**Salmo salar PDIA3, Protein disulfide-isomerase**

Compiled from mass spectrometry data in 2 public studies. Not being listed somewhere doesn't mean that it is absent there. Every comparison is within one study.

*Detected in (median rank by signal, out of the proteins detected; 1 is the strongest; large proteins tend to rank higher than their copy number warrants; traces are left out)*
pituitary gland  rank 14 of 9400 (1 study)
telencephalon  rank 140 of 9700 (1 study)
cerebellum  rank 220 of 9300 (1 study)
skin mucus  rank 73 of 860 (1 study)
medulla oblongata  rank 300 of 9100 (1 study)
optic tectum  rank 320 of 9400 (1 study)